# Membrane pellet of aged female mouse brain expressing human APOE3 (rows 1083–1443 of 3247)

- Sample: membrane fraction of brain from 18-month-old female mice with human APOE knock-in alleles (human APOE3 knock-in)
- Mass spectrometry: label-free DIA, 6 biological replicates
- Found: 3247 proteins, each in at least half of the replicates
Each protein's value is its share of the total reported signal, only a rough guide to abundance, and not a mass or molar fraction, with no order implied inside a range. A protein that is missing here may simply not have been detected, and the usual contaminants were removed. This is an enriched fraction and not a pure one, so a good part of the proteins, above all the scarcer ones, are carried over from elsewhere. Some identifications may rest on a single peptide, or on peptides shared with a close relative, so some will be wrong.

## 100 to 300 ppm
ATP-binding cassette sub-family D member 3 (Abcd3) [P55096]; Lysophosphatidylserine lipase ABHD12 (Abhd12) [Q99LR1]; Abl interactor 1 (Abi1) [Q8CBW3]; Actin-binding LIM protein 2 (Ablim2) [Q8BL65]; Complex I assembly factor ACAD9, mitochondrial (Acad9) [Q8JZN5]; Aggrecan core protein (Acan) [Q61282]; Acyl-coenzyme A thioesterase 11 (Acot11) [Q8VHQ9]; Adenylate cyclase type 9 (Adcy9) [P51830]; Alcohol dehydrogenase class-3 (Adh5) [P28474]; Arf-GAP with GTPase, ANK repeat and PH domain-containing protein 2 (Agap2) [Q3UHD9]; Apical junction component 1 homolog (Ajm1) [A2AJA9]; Adenylate kinase 4, mitochondrial (Ak4) [Q9WUR9]; Adenylate kinase isoenzyme 5 (Ak5) [Q920P5]; Aldehyde dehydrogenase family 3 member B1 (Aldh3b1) [Q80VQ0]; THO complex subunit 4 (Alyref) [O08583]; AP-3 complex subunit beta-2 (Ap3b2) [Q9JME5]; ADP-ribosylation factor 4 (Arf4) [P61750]; Rho GTPase-activating protein 44 (Arhgap44) [Q5SSM3]; PRA1 family protein 3 (Arl6ip5) [Q8R5J9]; Astrotactin-1 (Astn1) [Q61137]; Branched-chain-amino-acid aminotransferase, cytosolic (Bcat1) [P24288]; Complement C1q subcomponent subunit B (C1qb) [P14106]; Calcium-binding protein 39 (Cab39) [Q06138]; Voltage-dependent calcium channel subunit alpha-2/delta-2 (Cacna2d2) [Q6PHS9]; Calpain small subunit 1 (Capns1) [O88456].
Peripheral plasma membrane protein CASK (Cask) [O70589]; Caveolae-associated protein 1 (Cavin1) [O54724]; OX-2 membrane glycoprotein (Cd200) [O54901]; Centromere protein V (Cenpv) [Q9CXS4]; MICOS complex subunit Mic25 (Chchd6) [Q91VN4]; Charged multivesicular body protein 4b (Chmp4b) [Q9D8B3]; Creatine kinase S-type, mitochondrial (Ckmt2) [Q6P8J7]; UMP-CMP kinase (Cmpk1) [Q9DBP5]; Metal transporter CNNM1 (Cnnm1) [Q0GA42]; Contactin-associated protein-like 2 (Cntnap2) [Q9CPW0]; Collagen alpha-2(IV) chain (Col4a2) [P08122]; Coatomer subunit beta (Copb1) [Q9JIF7]; Carboxypeptidase E (Cpe) [Q00493]; Copine-4 (Cpne4) [Q8BLR2]; Copine-5 (Cpne5) [Q8JZW4]; Exportin-2 (Cse1l) [Q9ERK4]; Cholesterol 24-hydroxylase (Cyp46a1) [Q9WVK8]; Lipoamide acyltransferase component of branched-chain alpha-keto acid dehydrogenase complex, mitochondrial (Dbt) [P53395]; D-dopachrome decarboxylase (Ddt) [O35215]; Probable ATP-dependent RNA helicase DDX6 (Ddx6) [P54823]; Diacylglycerol kinase beta (Dgkb) [Q6NS52]; ATP-dependent RNA helicase DHX15 (Dhx15) [O35286]; GTP-binding protein Di-Ras2 (Diras2) [Q5PR73]; Disks large homolog 3 (Dlg3) [P70175]; Disks large-associated protein 1 (Dlgap1) [Q9D415].
Disks large-associated protein 3 (Dlgap3) [Q6PFD5]; DnaJ homolog subfamily A member 1 (Dnaja1) [P63037]; Cytoplasmic dynein 1 intermediate chain 1 (Dync1i1) [O88485]; EF-hand domain-containing protein D2 (Efhd2) [Q9D8Y0]; ER membrane protein complex subunit 1 (Emc1) [Q8C7X2]; Ectonucleoside triphosphate diphosphohydrolase 2 (Entpd2) [O55026]; Epoxide hydrolase 1 (Ephx1) [Q9D379]; ELKS/Rab6-interacting/CAST family member 1 (Erc1) [Q99MI1]; Extended synaptotagmin-1 (Esyt1) [Q3U7R1]; Fatty-acid amide hydrolase 1 (Faah) [O08914]; Ferrochelatase, mitochondrial (Fech) [P22315]; Peptidyl-prolyl cis-trans isomerase FKBP8 (Fkbp8) [O35465]; Formin-like protein 1 (Fmnl1) [Q9JL26]; Formin-like protein 2 (Fmnl2) [A2APV2]; FUN14 domain-containing protein 1 (Fundc1) [Q9DB70]; Gamma-aminobutyric acid receptor subunit beta-3 (Gabrb3) [P63080]; Glutamate decarboxylase 2 (Gad2) [P48320]; Glycine--tRNA ligase (Gars1) [Q9CZD3]; ARF GTPase-activating protein GIT1 (Git1) [Q68FF6]; Guanine nucleotide-binding protein G(I)/G(S)/G(O) subunit gamma-12 (Gng12) [Q9DAS9]; Glypican-1 (Gpc1) [Q9QZF2]; Glutamate receptor ionotropic, delta-2 (Grid2) [Q61625]; Adenosine 5'-monophosphoramidase HINT2 (Hint2) [Q9D0S9]; Heterogeneous nuclear ribonucleoprotein D-like (Hnrnpdl) [Q9Z130]; Homer protein homolog 3 (Homer3) [Q99JP6].
Heat shock protein 105 kDa (Hsph1) [Q61699]; Inositol 1,4,5-trisphosphate-gated calcium channel ITPR2 (Itpr2) [Q9Z329]; Kelch repeat and BTB domain-containing protein 11 (Kbtbd11) [Q8BNW9]; BTB/POZ domain-containing protein KCTD16 (Kctd16) [Q5DTY9]; Alpha-ketoglutarate dehydrogenase component 4 (Kgd4) [Q9CQX8]; KH domain-containing, RNA-binding, signal transduction-associated protein 1 (Khdrbs1) [Q60749]; Kinesin heavy chain isoform 5C (Kif5c) [P28738]; Kinesin light chain 1 (Klc1) [O88447]; Keratin, type II cytoskeletal 8 (Krt8) [P11679]; L-2-hydroxyglutarate dehydrogenase, mitochondrial (L2hgdh) [Q91YP0]; Lysophospholipid acyltransferase LPCAT4 (Lpcat4) [Q6NVG1]; Leucine-rich repeat-containing protein 7 (Lrrc7) [Q80TE7]; Volume-regulated anion channel subunit LRRC8A (Lrrc8a) [Q80WG5]; Myristoylated alanine-rich C-kinase substrate (Marcks) [P26645]; NADP-dependent malic enzyme, mitochondrial (Me3) [Q8BMF3]; Methylmalonyl-CoA mutase, mitochondrial (Mmut) [P16332]; Mannose-P-dolichol utilization defect 1 protein (Mpdu1) [Q9R0Q9]; Monofunctional C1-tetrahydrofolate synthase, mitochondrial (Mthfd1l) [Q3V3R1]; Metaxin-1 (Mtx1) [P47802]; Unconventional myosin-Vb (Myo5b) [P21271]; NAD kinase 2, mitochondrial (Nadk2) [Q8C5H8]; Nucleosome assembly protein 1-like 1 (Nap1l1) [P28656]; NADH dehydrogenase [ubiquinone] 1 alpha subcomplex assembly factor 4 (Ndufaf4) [Q9D1H6]; NADH dehydrogenase [ubiquinone] 1 beta subcomplex subunit 1 (Ndufb1) [P0DN34]; Nectin-1 (Nectin1) [Q9JKF6].
Cysteine desulfurase (Nfs1) [Q9Z1J3]; Nidogen-2 (Nid2) [O88322]; Nucleolar protein 56 (Nop56) [Q9D6Z1]; Neuronal cell adhesion molecule (Nrcam) [Q810U4]; Numb-like protein (Numbl) [O08919]; Noelin (Olfm1) [O88998]; Oxysterol-binding protein-related protein 8 (Osbpl8) [B9EJ86]; Ubiquitin thioesterase OTUB1 (Otub1) [Q7TQI3]; Oxidation resistance protein 1 (Oxr1) [Q4KMM3]; Phosphofurin acidic cluster sorting protein 1 (Pacs1) [Q8K212]; Platelet-activating factor acetylhydrolase IB subunit beta (Pafah1b1) [P63005]; Propionyl-CoA carboxylase alpha chain, mitochondrial (Pcca) [Q91ZA3]; Phosphoenolpyruvate carboxykinase [GTP], mitochondrial (Pck2) [Q8BH04]; Calmodulin regulator protein PCP4 (Pcp4) [P63054]; Peptidyl-prolyl cis-trans isomerase NIMA-interacting 1 (Pin1) [Q9QUR7]; Phosphatidylinositol 4-phosphate 5-kinase type-1 gamma (Pip5k1c) [O70161]; 5'-3' exonuclease PLD3 (Pld3) [O35405]; Mitochondrial-processing peptidase subunit alpha (Pmpca) [Q9DC61]; Peptidyl-prolyl cis-trans isomerase D (Ppid) [Q9CR16]; Serine/threonine-protein phosphatase 2A 55 kDa regulatory subunit B alpha isoform (Ppp2r2a) [Q6P1F6]; cAMP-dependent protein kinase type II-alpha regulatory subunit (Prkar2a) [P12367]; Proline dehydrogenase 1, mitochondrial (Prodh) [Q9WU79]; Proline-rich transmembrane protein 1 (Prrt1) [O35449]; Proteasome subunit alpha type-5 (Psma5) [Q9Z2U1]; 26S proteasome regulatory subunit 8 (Psmc5) [P62196].
Prostaglandin E synthase 2 (Ptges2) [Q8BWM0]; Serine/threonine-protein phosphatase 2A activator (Ptpa) [P58389]; Peptidyl-tRNA hydrolase 2, mitochondrial (Ptrh2) [Q8R2Y8]; Pyrroline-5-carboxylate reductase 2 (Pycr2) [Q922Q4]; Glycogen phosphorylase, muscle form (Pygm) [Q9WUB3]; Ras-related protein Rab-3B (Rab3b) [Q9CZT8]; Ras-related protein Rab-5B (Rab5b) [P61021]; Ras-related protein Rab-8B (Rab8b) [P61028]; Rap1 GTPase-GDP dissociation stimulator 1 (Rap1gds1) [E9Q912]; RNA-binding protein 14 (Rbm14) [Q8C2Q3]; Large ribosomal subunit protein uL23 (Rpl23a) [P62751]; Large ribosomal subunit protein eL32 (Rpl32) [P62911]; Small ribosomal subunit protein uS8 (Rps15a) [P62245]; Small ribosomal subunit protein uS12 (Rps23) [P62267]; Small ribosomal subunit protein eS1 (Rps3a) [P97351]; Small ribosomal subunit protein eS8 (Rps8) [P62242]; RuvB-like 1 (Ruvbl1) [P60122]; Myotubularin-related protein 5 (Sbf1) [Q6ZPE2]; Secretory carrier-associated membrane protein 1 (Scamp1) [Q8K021]; Secernin-1 (Scrn1) [Q9CZC8]; Sodium/potassium/calcium exchanger 2 (Slc24a2) [Q8BUN9]; Mitochondrial glutamate carrier 2 (Slc25a18) [Q9DB41]; Zinc transporter ZIP10 (Slc39a10) [Q6P5F6]; Sodium/hydrogen exchanger 1 (Slc9a1) [Q61165]; U1 small nuclear ribonucleoprotein 70 kDa (Snrnp70) [Q62376].
Small nuclear ribonucleoprotein E (Snrpe) [P62305]; Sorbin and SH3 domain-containing protein 2 (Sorbs2) [Q3UTJ2]; SLIT-ROBO Rho GTPase-activating protein 2 (Srgap2) [Q91Z67]; Serine/arginine-rich splicing factor 4 (Srsf4) [Q8VE97]; Stromal interaction molecule 1 (Stim1) [P70302]; Syntaxin-binding protein 5-like (Stxbp5l) [Q5DQR4]; TBC1 domain family member 10B (Tbc1d10b) [Q8BHL3]; Transferrin receptor protein 1 (Tfrc) [Q62351]; Protein THEM6 (Them6) [Q80ZW2]; Mitochondrial import inner membrane translocase subunit Tim22 (Timm22) [Q9CQ85]; Mitochondrial import inner membrane translocase subunit TIM50 (Timm50) [Q9D880]; Tight junction protein 2 (Tjp2) [Q9Z0U1]; Transmembrane emp24 domain-containing protein 9 (Tmed9) [Q99KF1]; Tripeptidyl-peptidase 1 (Tpp1) [O89023]; Tumor protein p63-regulated gene 1-like protein (Tprg1l) [Q9DBS2]; Twinfilin-1 (Twf1) [Q91YR1]; Twinfilin-2 (Twf2) [Q9Z0P5]; von Willebrand factor A domain-containing protein 8 (Vwa8) [Q8CC88].

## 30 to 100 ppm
Alanine--tRNA ligase, cytoplasmic (Aars1) [Q8BGQ7]; Phosphatidylserine lipase ABHD16A (Abhd16a) [Q9Z1Q2]; Short/branched chain specific acyl-CoA dehydrogenase, mitochondrial (Acadsb) [Q9DBL1]; Actin-related protein 3B (Actr3b) [Q641P0]; Disintegrin and metalloproteinase domain-containing protein 11 (Adam11) [Q9R1V4]; 1-acyl-sn-glycerol-3-phosphate acyltransferase alpha (Agpat1) [O35083]; 1-acyl-sn-glycerol-3-phosphate acyltransferase gamma (Agpat3) [Q9D517]; Activator of 90 kDa heat shock protein ATPase homolog 1 (Ahsa1) [Q8BK64]; GTP:AMP phosphotransferase AK3, mitochondrial (Ak3) [Q9WTP7]; A-kinase anchor protein 5 (Akap5) [D3YVF0]; Aldo-keto reductase family 1 member B1 (Akr1b1) [P45376]; Aldehyde dehydrogenase X, mitochondrial (Aldh1b1) [Q9CZS1]; Aldehyde dehydrogenase family 3 member A2 (Aldh3a2) [P47740]; Alpha-1,3/1,6-mannosyltransferase ALG2 (Alg2) [Q9DBE8]; AP-3 complex subunit mu-2 (Ap3m2) [Q8R2R9]; Armadillo repeat-containing protein 1 (Armc1) [Q9D7A8]; Actin-related protein 2/3 complex subunit 5 (Arpc5) [Q9CPW4]; Isoaspartyl peptidase/L-asparaginase (Asrgl1) [Q8C0M9]; Outer mitochondrial transmembrane helix translocase (Atad1) [Q9D5T0]; Atlastin-2 (Atl2) [Q6PA06]; V-type proton ATPase subunit S1 (Atp6ap1) [Q9R1Q9]; V-type proton ATPase subunit G 1 (Atp6v1g1) [Q9CR51].
Probable phospholipid-transporting ATPase IIA (Atp9a) [O70228]; Carbonic anhydrase-related protein (Ca8) [P28651]; Voltage-dependent calcium channel subunit alpha-2/delta-3 (Cacna2d3) [Q9Z1L5]; Voltage-dependent calcium channel gamma-3 subunit (Cacng3) [Q9JJV5]; Multifunctional protein CAD (Cad) [B2RQC6]; Cytoskeleton-associated protein 4 (Ckap4) [Q8BMK4]; Ciliary neurotrophic factor receptor subunit alpha (Cntfr) [O88507]; Catechol O-methyltransferase (Comt) [O88587]; COP9 signalosome complex subunit 5 (Cops5) [O35864]; Coronin-1B (Coro1b) [Q9WUM3]; Cartilage acidic protein 1 (Crtac1) [Q8R555]; Catenin delta-1 (Ctnnd1) [P30999]; DAZ-associated protein 1 (Dazap1) [Q9JII5]; Drebrin-like protein (Dbnl) [Q62418]; Serine/threonine-protein kinase DCLK2 (Dclk2) [Q6PGN3]; Diacylglycerol kinase gamma (Dgkg) [Q91WG7]; Dihydroorotate dehydrogenase (quinone), mitochondrial (Dhodh) [O35435]; Dehydrogenase/reductase SDR family member 7 (Dhrs7) [Q9CXR1]; Disks large-associated protein 4 (Dlgap4) [B1AZP2]; Dedicator of cytokinesis protein 10 (Dock10) [Q8BZN6]; Dual specificity protein phosphatase 15 (Dusp15) [Q8R4V2]; Protein EFR3 homolog B (Efr3b) [Q6ZQ18].
Eukaryotic translation initiation factor 3 subunit J-A (Eif3j1) [Q3UGC7]; Eukaryotic translation initiation factor 4B (Eif4b) [Q8BGD9]; ELAV-like protein 4 (Elavl4) [Q61701]; Mammalian ependymin-related protein 1 (Epdr1) [Q99M71]; Epsin-2 (Epn2) [Q8CHU3]; Ermin (Ermn) [Q5EBJ4]; Endoplasmic reticulum resident protein 44 (Erp44) [Q9D1Q6]; Eukaryotic peptide chain release factor subunit 1 (Etf1) [Q8BWY3]; RNA-binding protein EWS (Ewsr1) [Q61545]; Exocyst complex component 2 (Exoc2) [Q9D4H1]; Protein FAM210A (Fam210a) [Q8BGY7]; Phenylalanine--tRNA ligase alpha subunit (Farsa) [Q8C0C7]; Fascin (Fscn1) [Q61553]; Tyrosine-protein kinase Fyn (Fyn) [P39688]; Gamma-aminobutyric acid type B receptor subunit 1 (Gabbr1) [Q9WV18]; Gamma-aminobutyric acid receptor subunit alpha-1 (Gabra1) [P62812]; Growth arrest-specific protein 7 (Gas7) [Q60780]; Glia maturation factor beta (Gmfb) [Q9CQI3]; Guanine nucleotide-binding protein G(i) subunit alpha-3 (Gnai3) [Q9DC51]; Guanine nucleotide-binding protein subunit beta-5 (Gnb5) [P62881]; Glycerol-3-phosphate dehydrogenase 1-like protein (Gpd1l) [Q3ULJ0]; Prosaposin receptor GPR37 (Gpr37) [Q9QY42].
Metabotropic glutamate receptor 1 (Grm1) [P97772]; Gelsolin (Gsn) [P13020]; Guanylate cyclase soluble subunit beta-1 (Gucy1b1) [O54865]; High mobility group protein HMG-I/HMG-Y (Hmga1) [P17095]; Inactive hydroxysteroid dehydrogenase-like protein 1 (Hsdl1) [Q8BTX9]; Serine protease HTRA2, mitochondrial (Htra2) [Q9JIY5]; Inositol monophosphatase 1 (Impa1) [O55023]; Inositol polyphosphate-4-phosphatase type I A (Inpp4a) [Q9EPW0]; Isochorismatase domain-containing protein 2A (Isoc2a) [P85094]; Integrin beta-8 (Itgb8) [Q0VBD0]; Intersectin-1 (Itsn1) [Q9Z0R4]; Isovaleryl-CoA dehydrogenase, mitochondrial (Ivd) [Q9JHI5]; A-type voltage-gated potassium channel KCND2 (Kcnd2) [Q9Z0V2]; Potassium voltage-gated channel subfamily KQT member 2 (Kcnq2) [Q9Z351]; Laminin subunit alpha-2 (Lama2) [Q60675]; Prolow-density lipoprotein receptor-related protein 1 (Lrp1) [Q91ZX7]; Mitogen-activated protein kinase 3 (Mapk3) [Q63844]; Mitofusin-2 (Mfn2) [Q80U63]; MICOS complex subunit MIC13 (Micos13) [Q8R404]; Misshapen-like kinase 1 (Mink1) [Q9JM52]; Myeloid leukemia factor 2 (Mlf2) [Q99KX1]; Mannosyl-oligosaccharide glucosidase (Mogs) [Q80UM7].
Small ribosomal subunit protein bS21m (Mrps21) [P58059]; Myeloid-associated differentiation marker (Myadm) [O35682]; Unconventional myosin-VI (Myo6) [Q64331]; Nucleosome assembly protein 1-like 4 (Nap1l4) [Q78ZA7]; NAD(P)H-hydrate epimerase (Naxe) [Q8K4Z3]; Nuclear receptor coactivator 5 (Ncoa5) [Q91W39]; Neuronal calcium sensor 1 (Ncs1) [Q8BNY6]; NADH dehydrogenase [ubiquinone] 1 alpha subcomplex assembly factor 2 (Ndufaf2) [Q59J78]; NADH dehydrogenase [ubiquinone] iron-sulfur protein 5 (Ndufs5) [Q99LY9]; LIM zinc-binding domain-containing Nebulette (Nebl) [Q9DC07]; NIF3-like protein 1 (Nif3l1) [Q9EQ80]; 5'-nucleotidase domain-containing protein 3 (Nt5dc3) [Q3UHB1]; Netrin-G1 (Ntng1) [Q8R4G0]; Obg-like ATPase 1 (Ola1) [Q9CZ30]; Polyadenylate-binding protein 2 (Pabpn1) [Q8CCS6]; Serine/threonine-protein kinase PAK 1 (Pak1) [O88643]; Astrocytic phosphoprotein PEA-15 (Pea15) [Q62048]; Phosphatase and actin regulator 1 (Phactr1) [Q2M3X8]; Phytanoyl-CoA hydroxylase-interacting protein (Phyhip) [Q8K0S0]; Phosphatidylinositol transfer protein alpha isoform (Pitpna) [P53810]; Membrane-associated phosphatidylinositol transfer protein 2 (Pitpnm2) [Q6ZPQ6]; Plakophilin-4 (Pkp4) [Q68FH0].
Phospholipid phosphatase-related protein type 4 (Plppr4) [Q7TME0]; Plexin-B1 (Plxnb1) [Q8CJH3]; Protein O-linked-mannose beta-1,4-N-acetylglucosaminyltransferase 2 (Pomgnt2) [Q8BW41]; Liprin-alpha-2 (Ppfia2) [Q8BSS9]; Protein phosphatase methylesterase 1 (Ppme1) [Q8BVQ5]; Pre-mRNA-processing-splicing factor 8 (Prpf8) [Q99PV0]; Peripherin (Prph) [P15331]; Prosaposin (Psap) [Q61207]; Proteasome subunit beta type-1 (Psmb1) [O09061]; Proteasome subunit beta type-4 (Psmb4) [P99026]; 26S proteasome regulatory subunit 7 (Psmc2) [P46471]; 26S proteasome non-ATPase regulatory subunit 6 (Psmd6) [Q99JI4]; Paraspeckle component 1 (Pspc1) [Q8R326]; Uncharacterized protein C1orf198 homolog (Q8C3W1); Rab11 family-interacting protein 5 (Rab11fip5) [Q8R361]; Ras-related protein Rab-12 (Rab12) [P35283]; Ras-related protein Rab-21 (Rab21) [P35282]; Ras-related protein Rab-23 (Rab23) [P35288]; Rap guanine nucleotide exchange factor 2 (Rapgef2) [Q8CHG7]; Rap guanine nucleotide exchange factor 4 (Rapgef4) [Q9EQZ6]; RNA-binding protein 39 (Rbm39) [Q8VH51]; RAB11-binding protein RELCH (Relch) [Q148V7].
Regulator of G-protein signaling 17 (Rgs17) [Q9QZB0]; Regulator of G-protein signaling 20 (Rgs20) [Q9QZB1]; RIMS-binding protein 2 (Rimbp2) [Q80U40]; Regulating synaptic membrane exocytosis protein 1 (Rims1) [Q99NE5]; Regulating synaptic membrane exocytosis protein 3 (Rims3) [Q80U57]; Ribonuclease H2 subunit A (Rnaseh2a) [Q9CWY8]; Large ribosomal subunit protein uL16 (Rpl10) [Q6ZWV3]; Large ribosomal subunit protein uL13 (Rpl13a) [P19253]; Large ribosomal subunit protein eL20 (Rpl18a) [P62717]; Large ribosomal subunit protein uL14 (Rpl23) [P62830]; Large ribosomal subunit protein uL3 (Rpl3) [P27659]; Large ribosomal subunit protein eL36 (Rpl36) [P47964]; RNA-splicing ligase RtcB homolog (Rtcb) [Q99LF4]; Secretory carrier-associated membrane protein 3 (Scamp3) [O35609]; Secretogranin-2 (Scg2) [Q03517]; Sodium channel regulatory subunit beta-1 (Scn1b) [P97952]; SEC14 domain and spectrin repeat-containing protein 1 (Sestd1) [Q80UK0]; Seizure 6-like protein 2 (Sez6l2) [Q4V9Z5]; Endophilin-B1 (Sh3glb1) [Q9JK48]; Protein shisa-4 (Shisa4) [Q8CA71]; Vesicular glutamate transporter 2 (Slc17a6) [Q8BLE7]; Mitochondrial adenyl nucleotide antiporter SLC25A25 (Slc25a25) [A2ASZ8].
Mitochondrial coenzyme A transporter SLC25A42 (Slc25a42) [Q8R0Y8]; Mitochondrial outer membrane protein SLC25A46 (Slc25a46) [Q9CQS4]; Proton-coupled zinc antiporter SLC30A9, mitochondrial (Slc30a9) [Q5IRJ6]; Vesicular inhibitory amino acid transporter (Slc32a1) [O35633]; Sodium- and chloride-dependent glycine transporter 1 (Slc6a9) [P28571]; Solute carrier family 7 member 14 (Slc7a14) [Q8BXR1]; Syntaphilin (Snph) [Q80U23]; Small nuclear ribonucleoprotein Sm D1 (Snrpd1) [P62315]; NHP2-like protein 1 (Snu13) [Q9D0T1]; Sorting nexin-1 (Snx1) [Q9WV80]; SPARC-like protein 1 (Sparcl1) [P70663]; Syntaxin-binding protein 6 (Stxbp6) [Q8R3T5]; Small VCP/p97-interacting protein (Svip) [Q3UZP4]; Synapsin-3 (Syn3) [Q8JZP2]; Protein TANC2 (Tanc2) [A2A690]; Threonine--tRNA ligase 1, cytoplasmic (Tars1) [Q9D0R2]; Threonine synthase-like 1 (Thnsl1) [Q8BH55]; Tight junction protein 1 (Tjp1) [P39447]; Transmembrane protein 14C (Tmem14c) [Q9CQN6]; Cell cycle control protein 50A (Tmem30a) [Q8VEK0]; Novel acetylcholine receptor chaperone (Tmem35a) [Q9D328]; Tropomodulin-3 (Tmod3) [Q9JHJ0].
Thioredoxin-related transmembrane protein 4 (Tmx4) [Q8C0L0]; Mitochondrial import receptor subunit TOM40 homolog (Tomm40) [Q9QYA2]; Transformer-2 protein homolog beta (Tra2b) [P62996]; Trafficking protein particle complex subunit 3 (Trappc3) [O55013]; Tripartite motif-containing protein 2 (Trim2) [Q9ESN6]; Transcription intermediary factor 1-beta (Trim28) [Q62318]; Tripartite motif-containing protein 3 (Trim3) [Q9R1R2]; Transient receptor potential cation channel subfamily V member 2 (Trpv2) [Q9WTR1]; Tetraspanin-2 (Tspan2) [Q922J6]; Ubiquilin-2 (Ubqln2) [Q9QZM0]; UBX domain-containing protein 6 (Ubxn6) [Q99PL6]; Ubiquitin carboxyl-terminal hydrolase 9X (Usp9x) [P70398]; Protein VAC14 homolog (Vac14) [Q80WQ2]; Vacuolar protein sorting-associated protein 26A (Vps26a) [P40336]; Vacuolar protein sorting-associated protein 29 (Vps29) [Q9QZ88]; Exportin-1 (Xpo1) [Q6P5F9]; Centromere/kinetochore protein zw10 homolog (Zw10) [O54692].